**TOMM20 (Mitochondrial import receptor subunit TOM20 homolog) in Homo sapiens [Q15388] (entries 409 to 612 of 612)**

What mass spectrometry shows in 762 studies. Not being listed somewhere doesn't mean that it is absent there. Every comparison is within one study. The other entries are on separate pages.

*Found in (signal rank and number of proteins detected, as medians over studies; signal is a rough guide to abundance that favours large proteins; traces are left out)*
  T47D cells | rank 3500 of 5900 (3 studies, 1500 to 3600)
  SK-OV-3 cells | rank 3200 of 4800 (1 study)
  colorectal cancer organoids | rank 3700 of 6200 (1 study)
  BT-549 cells | rank 3900 of 7000 (3 studies, 850 to 3900)
  pelvis bone marrow | rank 3400 of 5500 (1 study)
  liver endothelial cells | rank 4300 of 8400 (1 study)
  NCI-H292 cells | rank 3600 of 6000 (1 study)
  kidney tubulointerstitium | rank 3900 of 6800 (1 study)
  NALM-6 cells | rank 4400 of 8100 (1 study)
  peripheral blood leukemia cells | rank 3700 of 5700 (2 studies, 3400 to 3900)
  Hep3B2.1-7 cells | rank 4000 of 6600 (1 study)
  articular chondrocytes | rank 4200 of 7200 (1 study)
  MRC-5 cells (Homo sapiens with Simian adenovirus Y25 with Severe acute respiratory syndrome coronavirus 2) | rank 3800 of 5900 (1 study)
  skin tumor | rank 4000 of 6500 (1 study)
  MRC-5 cells | rank 3800 of 5900 (1 study)
  lung endothelial cells | rank 4600 of 8500 (1 study)
  kidney endothelial cells | rank 4600 of 8500 (1 study)
  fibroblasts (Homo sapiens with Murine respirovirus) | rank 4300 of 7300 (1 study)
  iPSC-derived neural cells | rank 4600 of 8300 (1 study)
  blood outgrowth endothelial cells | rank 4600 of 8300 (1 study)
  LM2 cells | rank 4400 of 7400 (1 study)
  A549 cells (Homo sapiens with Simian adenovirus Y25 with Severe acute respiratory syndrome coronavirus 2) | rank 4100 of 6400 (1 study)
  peripheral blood AML blasts | rank 3800 of 5500 (1 study)
  1321N1 cells | rank 5300 of 11000 (1 study)
  brain endothelial cells | rank 4700 of 8500 (1 study)
  cervical squamous cell carcinoma cells | rank 4100 of 6300 (1 study)
  pancreatic tumor | rank 4700 of 8200 (2 studies, 4500 to 4900)
  testis | rank 3900 of 5700 (1 study)
  GP2d cells | rank 4300 of 6700 (1 study)
  cultured breast cell line | rank 4400 of 6900 (1 study)
  cancer-associated fibroblasts | rank 4300 of 6700 (2 studies, 4300 to 4400)
  cardiac endothelial cells | rank 4900 of 8400 (1 study)
  embryoid bodies | rank 4600 of 7200 (1 study)
  intestinal organoid monolayers (Homo sapiens with microbial community) | rank 4300 of 6300 (1 study)
  HFFF-TERT fibroblasts (Homo sapiens with Human betaherpesvirus 5) | rank 4800 of 7800 (1 study)
  giant cell tumor of bone cells | rank 4600 of 7000 (1 study)
  osteosarcoma cells | rank 4700 of 7100 (1 study)
  LS180 cells | rank 5900 of 11000 (1 study)
  kidney tubular epithelial cells | rank 5500 of 9200 (1 study)
  MEL202 R625G-DEG cells | rank 5100 of 7900 (1 study)
  aortic endothelial cells | rank 5900 of 8600 (1 study)

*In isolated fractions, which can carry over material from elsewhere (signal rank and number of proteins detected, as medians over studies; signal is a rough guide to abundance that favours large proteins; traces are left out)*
  induced pluripotent stem cells, mitochondria-enriched membranes | rank 68 of 3300 (1 study)
  U2OS cells, mitochondria-enriched membranes | rank 93 of 3900 (1 study)
  HEK293T cells, mitochondria | rank 89 of 2800 (3 studies, 30 to 500)
  K562 cells, mitochondria insoluble fraction | rank 91 of 2700 (1 study)
  HAP1 cells, mitochondria | rank 97 of 2700 (1 study)
  pancreatic cancer stem cells, culture medium | rank 78 of 1400 (1 study)
  pancreatic cancer cells, culture medium | rank 77 of 1300 (1 study)
  HCT116 cells, mitochondria | rank 150 of 2700 (1 study)
  IMR-90 cells, insoluble fraction | rank 260 of 7300 (1 study)
  IMR-5 cells, plasma membrane | rank 230 of 4500 (1 study)
  HL-60 cells, nucleus | rank 170 of 1900 (1 study)
  NCI-H358 tumoroids, extracellular matrix extract | rank 200 of 2500 (1 study)
  Caco-2 cells, membranes | rank 240 of 2600 (1 study)
  SK-N-AS cells, plasma membrane | rank 320 of 4400 (1 study)
  umbilical vein endothelial cells, mitochondria | rank 260 of 2900 (1 study)
  fibroblasts, mitochondria-enriched membranes | rank 280 of 3100 (1 study)
  foreskin fibroblasts, nucleus | rank 340 of 4500 (1 study)
  HEK293F cells, microsomes | rank 310 of 3500 (1 study)
  HEK293 cells, mitochondria | rank 280 of 2800 (7 studies, 56 to 510)
  K562 cells, mitochondria soluble fraction | rank 260 of 2200 (1 study)
  SH-SY5Y cells, plasma membrane | rank 410 of 4600 (1 study)
  glioblastoma cells, mitochondria-associated membranes | rank 550 of 7500 (1 study)
  T128 cells, cell surface | rank 350 of 2800 (1 study)
  umbilical vein endothelial cells, mitochondria (Homo sapiens with Acinetobacter baumannii) | rank 350 of 2600 (1 study)
  SK-N-BE(2)-C cells, plasma membrane | rank 490 of 4900 (1 study)
  PNT2 cells, membranes | rank 380 of 3000 (1 study)
  NB-EBC1 cells, plasma membrane | rank 500 of 5000 (1 study)
  HEK293 cells, exported nanoparticle-condensate complexes | rank 370 of 2500 (1 study)
  U2OS cells, chromatin | rank 470 of 3100 (1 study)
  SHEP21N cells, membranes | rank 480 of 3200 (1 study)
  foreskin fibroblasts, cytoplasm | rank 700 of 5900 (1 study)
  HEK293F cells, sucrose cushion pellet | rank 450 of 2000 (1 study)
  Kelly cells, plasma membrane | rank 580 of 3400 (1 study)
  K562 cells, mitochondria | rank 620 of 3100 (1 study)
  rhabdomyosarcoma cells, membranes | rank 750 of 4500 (1 study)
  SK-BR-3 cells, membranes | rank 580 of 2500 (1 study)
  HCT116 cells, membranes | rank 730 of 3800 (1 study)
  SH-SY5Y cells, extracellular neuromelanin-like granules | rank 510 of 1900 (1 study)
  NCCIT cells, membranes | rank 690 of 3400 (1 study)
  IMR-90 cells, soluble fraction | rank 1000 of 7100 (1 study)
  iPSC-derived cardiac fibroblast matrix, decellularized extracellular matrix | rank 950 of 5700 (1 study)
  NCI-H358 cells in decellularized lung scaffold, extracellular matrix extract (Homo sapiens with Rattus norvegicus) | rank 710 of 3000 (1 study)
  BEAS-2B cells, cytoplasm | rank 820 of 3800 (1 study)
  HEK293 cells, soluble fraction | rank 890 of 4300 (1 study)
  HCT116 cells, nucleus | rank 780 of 3100 (2 studies, 760 to 800)
  MM.1S cells, cell surface | rank 760 of 2900 (1 study)
  BLaER1 cells, chromatin | rank 980 of 4800 (1 study)
  fetal cortex cerebroids, soluble ECM fraction | rank 800 of 2800 (1 study)
  neuroblastoma xenograft, plasma membrane | rank 1000 of 4300 (1 study)
  HEK293F cells, nucleus | rank 1100 of 5100 (1 study)
  PC-3 cells, membranes | rank 1300 of 4600 (1 study)
  NLF cells, plasma membrane | rank 1300 of 4300 (1 study)

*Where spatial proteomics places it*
  mitochondrion | NCI-H1568 cells, NCI-H1975 cells, NCI-H2009 cells, NCI-H727 cells, Flp-In 293 cells, liver, HEK293 cells, SGBS adipocytes, iNeurons, iPSC-CMs, A549 cells
  mitochondrial membrane | HCC827 cells, MCF7 cells, NCI-H322 cells, U251 cells

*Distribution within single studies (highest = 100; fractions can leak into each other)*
  CAL-51 cells 100, HCC1143 cells 92, HCC1419 cells 85, BT-20 cells 82, down to MDA-MB-157 cells 57
  HL-60 cells 100, KG-1 cells 63, SET-2 cells 61, PLB-985 cells 59, down to EOL-1 cells 28
  SU.86.86 cells 100, TT cells 95, KYSE-270 cells 57, COR-L24 cells 39
  AsPC-1 cells 100, Panc 10.05 cells 44, HPAC cells 38, MIA PaCa-2 cells 38, down to PANC-1 cells 5

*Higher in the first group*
  22Rv1 prostate cancer cells vs benign RWPE-1 cells, both in MEM [human 22Rv1 prostate cancer cells vs human RWPE-1 benign prostate epithelial cells]: 2x (n=3)
  SARS-CoV-2 infection vs mock [primary human brain astrocytes cultured from healthy cortical tissue]: 1.6x (n=3)
  HIV-1 and SARS-CoV-2 co-infection vs mock [primary human brain astrocytes cultured from healthy cortical tissue]: 1.6x (n=3)
  24 h after induction vs uninduced, both DMSO vehicle [chromatin fraction of human BLaER1 cells]: 1.5x (n=3)
  ML-792 (SUMOi) vs DMSO, 24 h after induction [chromatin fraction of human BLaER1 cells]: 1.8x (n=3)
  adipogenic differentiation (14 days) vs undifferentiated [human bone marrow-derived mesenchymal stromal cells expanded in culture]: 2.6x (n=5)
  rosiglitazone vs solvent control [adipocytes differentiated in culture from stromal vascular fraction cells of human subcutaneous adipose tissue]: 4.4x (n=7)
  invasive carcinoma vs FOXJ1-negative epithelium [laser-microdissected epithelial cells from human fallopian tube lesions and high-grade serous carcinoma]: 1.8x (n=6)
  MFN2-FLAG re-expression vs MFN2 knockout [human HEK293 cells]: 1.7x (n=5)
  MG132 vs DMSO in complete medium [human HEK293T cells]: 1.7x (n=4)
  MG132 vs DMSO in cysteine-free medium [human HEK293T cells]: 1.8x (n=4)
  HCMV infection (72 h) vs mock, in wild-type cells [human HFF-1 foreskin fibroblasts]: 2.2x (n=4)
  MERS-CoV infection (24 h) vs mock [human Huh7 hepatoma cells]: 1.5x (n=3)
  replicative senescent vs proliferative [NP-40-insoluble fraction of human IMR90 lung fibroblasts]: 1.7x (n=4)
  iPSC 201B7 vs parental dermal fibroblasts [human induced pluripotent stem cells 201B7 vs human dermal fibroblasts HDF1388 in culture]: 2.6x (n=3)
  day 60 vs day 5 of maturation, cTnC D65A mutant [human iPSC-derived cardiomyocytes]: 2.3x (n=3)
  day 4 of differentiation vs day 0 iPSCs [human Ff-I01 iPSCs differentiated into hepatocyte-like cells in 2D culture]: 1.9x (n=2)
  day 7 of differentiation vs day 0 iPSCs [human Ff-I01 iPSCs differentiated into hepatocyte-like cells in 2D culture]: 2.2x (n=3)
  day 9 of differentiation vs day 0 iPSCs [human Ff-I01 iPSCs differentiated into hepatocyte-like cells in 2D culture]: 1.8x (n=3)
  day 11 of differentiation vs day 0 iPSCs [human Ff-I01 iPSCs differentiated into hepatocyte-like cells in 2D culture]: 1.8x (n=3); this study has 2 more such comparisons
  imatinib-resistant ImR vs parental K562, both drug-free [human K562 chronic myeloid leukemia cells and their imatinib-resistant derivative ImR]: 1.6x (n=4)
  differentiation day 4 (96 h) vs proliferating myoblasts (day -1) [immortalized human KM155C25 skeletal muscle satellite cells]: 1.3x (n=3)
  hepatocellular carcinoma vs intrahepatic cholangiocarcinoma on normal liver [fresh-frozen tumour tissue from patients with liver or bile duct cancers]: 2x (n=6)
  LNCaP prostate cancer cells vs benign RWPE-1 cells, both in MEM [human LNCaP prostate cancer cells vs human RWPE-1 benign prostate epithelial cells]: 1.6x (n=3)
  ruxolitinib vs untreated, both in hypoxia (1% O2) [mitochondria isolated from human MCF-7 cells]: 2.1x
  sotorasib (5 days) vs DMSO [human pancreatic ductal adenocarcinoma cells]: 1.8x (n=3)
  castration-resistant LNCaP-AI vs hormone-naive LNCaP tumours [orthotopic tumours from human LNCaP prostate cancer cells grown in the prostate of male nude mice]: 16x (n=3)
  retinoic acid in 10% FBS for 6 days vs undifferentiated [human SH-SY5Y neuroblastoma cells]: 1.6x (n=3)
  retinoic acid in 3% FBS for 6 days vs undifferentiated [human SH-SY5Y neuroblastoma cells]: 1.6x (n=3)
  MPP8 knockout vs non-targeting control [human SK-N-BE2 neuroblastoma cells expressing Cas9]: 1.8x (n=3)
  Semliki Forest virus infection vs mock [human THP-1 cells]: 1.8x (n=4)
  TNF plus cycloheximide (4 h) vs before treatment [culture supernatant of human THP-1 cells]: 1.8x (n=4)
  MVA infection (12 h) vs mock-infected (12 h) [PMA-differentiated human THP-1 macrophages]: 1.4x (n=2)
  PMA-differentiated M0 macrophages vs undifferentiated THP-1 monocytes [PMA-differentiated human THP-1 macrophages vs human THP-1 cells]: 2.1x (n=3)
  TBXT-inhibiting DARPin D4 vs control DARPin E3_5, both with non-targeting sgRNA [human UM-Chor1 chordoma cells expressing Cas9]: 2.1x (n=3)
  TBXT-inhibiting DARPin D4 vs control DARPin E3_5, both with IGFBP3 knockout [human UM-Chor1 chordoma cells expressing Cas9]: 1.8x (n=3)

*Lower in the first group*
  PRDX6 knockdown vs control siRNA [human A549 lung carcinoma cells]: quantified only in Control (n=3)
  doxycycline-induced EWSR1-FLI1 knockdown vs untreated [human A673 Ewing sarcoma cells with doxycycline-inducible EWSR1-FLI1 shRNA]: 1.6x (n=3)
  DZNep vs vehicle, mock-infected [primary normal human bronchial epithelial cells (NHBE) grown in culture]: 1.7x (n=6)
  SARS-CoV infection vs mock, both vehicle-treated [primary normal human bronchial epithelial cells (NHBE) grown in culture]: 1.5x (n=6)
  SARS-CoV-2 infection (24 h) vs mock [human Calu-3 cells]: 1.4x (n=3)
  WEHI-092 (10 µM, 6 h) vs DMSO [human DLD-1 colorectal cancer cells]: 2.7x (n=5)
  WEHI-092 (6 h) vs DMSO [human DLD-1 colorectal adenocarcinoma cells]: 2.7x (n=5)
  embryoid bodies vs iPSCs [embryoid bodies differentiated from human hi12 iPSCs vs human hi12 induced pluripotent stem cells]: 1.4x (n=3)
  embryoid body differentiation vs undifferentiated stem cells [embryoid bodies differentiated from human HS980 embryonic stem cells vs human HS980 embryonic stem cells]: 1.4x (n=3)
  Barrett's esophagus vs normal esophagus [esophageal biopsies from humans]: 1.7x (n=5)
  AAV5 triple transfection (72 h) vs mock transfection [human FreeStyle 293-F (HEK293) suspension cells]: 1.5x (n=3)
  MFN2 knockout vs wild type [human HEK293 cells]: 1.7x (n=5)
  COX6B1 knockout vs wild type [human HEK293 cells]: 1.5x (n=3)
  25 µM mitragynine (24 h) vs DMSO vehicle [human HT-29 colorectal adenocarcinoma cells]: 2.3x (n=5)
  50 µM mitragynine (24 h) vs DMSO vehicle [human HT-29 colorectal adenocarcinoma cells]: 1.7x (n=5)
  ionizing radiation-induced senescence vs proliferating cells [human hTERT RPE-1 retinal pigment epithelial cells]: 1.8x (n=4)
  induced hepatocytes vs iPSCs, both control [induced hepatocytes differentiated from human iPSCs in culture vs human induced pluripotent stem cells]: 3.8x (n=5)
  day 1 vs day 0 of neuronal differentiation [H9 human embryonic stem cells differentiating into induced neurons by NGN2 induction]: 1.8x (n=2)
  day 2 vs day 0 of neuronal differentiation [H9 human embryonic stem cells differentiating into induced neurons by NGN2 induction]: 2.1x (n=2)
  day 4 vs day 0 of neuronal differentiation [H9 human embryonic stem cells differentiating into induced neurons by NGN2 induction]: 1.8x (n=2)
  day 6 vs day 0 of neuronal differentiation [H9 human embryonic stem cells differentiating into induced neurons by NGN2 induction]: 1.8x (n=2); this study has 3 more such comparisons
  day 7 of neuronal induction vs undifferentiated iPSCs [human iPSC-derived cells carrying doxycycline-inducible NGN2, cultured feeder-free]: 1.8x (n=3)
  day 17 of differentiation vs day 0 [human induced pluripotent stem cells differentiated into keratinocytes in culture]: 1.5x (n=5)
  day 15 of differentiation vs day 0, wild type [human LUHMES cells differentiated towards neurons in culture]: 1.8x (n=3)
  MDA-MB-231 triple-negative breast cancer cells vs non-tumorigenic MCF-10A cells [human MDA-MB-231 breast cancer cells vs human MCF-10A breast epithelial cells]: 1.9x (n=9)
  palbociclib 6 days vs 2 days [human RPE1 cells arrested in G1 with palbociclib]: 1.4x (n=3)
  palbociclib alone (enlarged) vs palbociclib plus Torin1 for 6 days [human RPE1 cells arrested in G1 with palbociclib]: 1.4x (n=3)
  MS chronic inactive lesion vs control white matter [laser-microdissected formalin-fixed post-mortem human brain tissue]: quantified only in control white matter (n=3)

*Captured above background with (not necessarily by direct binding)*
  HA-SARS-CoV ORF8 pull-down vs control pull-down [anti-HA pull-downs from human A549 cells expressing HA-tagged viral proteins]: 3.8x (n=4)
  HA-SARS-CoV ORF9b pull-down vs control pull-down [anti-HA pull-downs from human A549 cells expressing HA-tagged viral proteins]: 4.4x (n=4)
  FLAG-PLIN5 pull-down vs FLAG-β-Gal pull-down [anti-FLAG pull-downs from human AC16 cardiomyocytes]: quantified only in PLIN5 wt IP (n=3)
  FLAG-PLIN5(Δ461-463) pull-down vs FLAG-β-Gal pull-down [anti-FLAG pull-downs from human AC16 cardiomyocytes]: quantified only in PLIN5 Δ461-463 IP (n=3)
  LNA phosphorothioate SSO pull-down vs beads alone [streptavidin bead pull-downs from lysates of differentiated human KM571 muscle cells]: 4.2x (n=3)
  2'MOE phosphorothioate SSO pull-down vs beads alone [streptavidin bead pull-downs from lysates of differentiated human KM571 muscle cells]: 5.7x (n=3)
  GTPBP8-BirA* vs mitochondrial targeting sequence-BirA* control [streptavidin pull-downs of biotinylated proteins from mitochondria of human HEK293 Flp-In T-REx cells expressing BirA* fusions]: 18x (n=3)
  GTPBP8 S124A-BirA* vs mitochondrial targeting sequence-BirA* control [streptavidin pull-downs of biotinylated proteins from mitochondria of human HEK293 Flp-In T-REx cells expressing BirA* fusions]: 21x (n=3)
  wild-type GATAD1 pull-down vs non-induced control [anti-FLAG pull-downs from human Flp-In T-REx HEK-293 cells expressing BirA-FLAG-GATAD1]: 2.3x (n=3)
  FLAG-TOM20 pull-down vs control pull-down [anti-FLAG pull-downs of mitochondria from human HEK293 Flp-In T-REx cells]: 4.5x (n=4)
  ZDHHC20(Y181G) vs wild-type ZDHHC20, both labelled with 18-Bz probe [probe-labelled, click-enriched proteins from human HEK293T cells overexpressing ZDHHC20]: quantified only in Y181G mutant (n=4)
  TOMM22-FLAG pull-down vs empty vector control [anti-FLAG pull-downs from mitochondria of human HEK293T cells]: 1900x (n=3)
  TOMM22-FLAG pull-down vs empty vector pull-down [anti-FLAG pull-downs from mitochondria of human HEK293T cells]: 80x (n=4)
  TOMM22-FLAG pull-down vs empty vector pull-down, both after tBu-PhoX crosslinking [anti-FLAG pull-downs from mitochondria of human HEK293T cells]: 21x (n=5)
  ER-tag anti-HA IP vs control-tag IP [human HEK293T cells expressing EMC3-mScarlet epitope-tag constructs]: quantified only in ER IP (n=3)
  NDP52 IP vs control IP, both irradiated [human Group 3 medulloblastoma cells]: 2.4x (n=3)
  673A-Ald probe pull-down vs DMSO no-probe control [streptavidin pull-downs from human cells with doxycycline-induced NRAS Q61R expression after 14 days of senescence induction]: 3x (n=4)
  PP-2 probe (5 µM) vs null probe (20 µM) [biotin-azide Neutravidin pull-downs of photo-crosslinked probe-labelled proteins from human SJSA-1 cells]: quantified only in PP-2 probe (n=4)
  APEX2-ULK1-K46I vs APEX2 alone, both tethered to mitochondria [APEX2 proximity-labelling streptavidin pull-downs from human U2OS Flp-In T-REx cells expressing mitochondria-anchored FRB-FIS1]: 7.9x (n=3)

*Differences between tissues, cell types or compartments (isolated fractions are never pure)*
  membrane/organelle fraction vs cytosol, resting cells [Homo sapiens CD4+ T cells]: 3.1x higher (n=3)
  fibroblastic foci vs IPF alveoli [laser-capture microdissected formalin-fixed lung tissue from humans]: 2.3x lower (n=12)
  foreskin fibroblasts vs H9 embryonic stem cells [Homo sapiens]: 1.4x lower (n=3)
  nuclear vs cytoplasmic fraction, mock-infected [Homo sapiens foreskin fibroblasts]: 3x higher (n=3)
  immortalized HCMEC/D3 cells vs primary HBMVEC [Homo sapiens]: 1.7x lower (n=3)
  hSYN1::dTomato+ neurons vs SOX2::EGFP+ progenitors at day 40 [Homo sapiens]: 1.7x higher (n=3)
  ductal organoids vs exocrine tissue [Homo sapiens]: 8.7x higher (n=2)
  islets vs exocrine tissue, non-pregnant [Homo sapiens]: 1.7x higher (n=6)
  PC3 vs 22RV1 cells, both vehicle controls in full medium [Homo sapiens]: 4.7x lower (n=2)
  whole adipose tissue vs stromal vascular fraction [Homo sapiens]: 2x higher (n=7)
  white matter vs cortex in control brain [laser-microdissected formalin-fixed post-mortem human brain tissue]: 2.4x lower (n=3)

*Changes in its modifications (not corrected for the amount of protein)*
  S135 phosphorylation (Q15388): activation for 18 h vs unstimulated [human Jurkat T cells]: 4.9x lower (n=3)
  S135 phosphorylation (Q15388): overnight delay vs direct processing, both snap-frozen [mononuclear cells from acute myeloid leukemia patient blood, snap-frozen]: 19x higher (n=2)
  S135 phosphorylation (Q15388): cisplatin for 24 h vs untreated, V5-CT45 cells [human OVCAR5 ovarian cancer cells]: 1.8x lower (n=4)
  S135 phosphorylation (Q15388): DYRK1A(WT)-SFB overexpression vs parental [human RPE-1 retinal pigment epithelial cells]: 2.3x higher (n=4)
  S135 phosphorylation (Q15388): kinase-dead DYRK1A(K188R)-SFB vs wild-type DYRK1A-SFB overexpression [human RPE-1 retinal pigment epithelial cells]: 2.4x lower (n=4)
  S138 phosphorylation (Q15388): hypoxia and glucose deprivation vs normoxia and glucose-replete [human 5637 bladder cancer cells]: 7.2x higher (n=3)
  S138 phosphorylation (Q15388): activation for 6 h vs unstimulated [human Jurkat T cells]: 2.9x higher (n=3)
  S138 phosphorylation (Q15388): activation for 18 h vs unstimulated [human Jurkat T cells]: 2.1x lower (n=3)
  S138 phosphorylation (Q15388): overnight delay vs direct processing, both snap-frozen [mononuclear cells from acute myeloid leukemia patient blood, snap-frozen]: 13x higher (n=2)
  S138 phosphorylation (Q15388): DYRK1A(WT)-SFB overexpression vs parental [human RPE-1 retinal pigment epithelial cells]: 1.7x higher (n=4)
  S138 phosphorylation (Q15388): kinase-dead DYRK1A(K188R)-SFB vs wild-type DYRK1A-SFB overexpression [human RPE-1 retinal pigment epithelial cells]: 2.1x lower (n=4)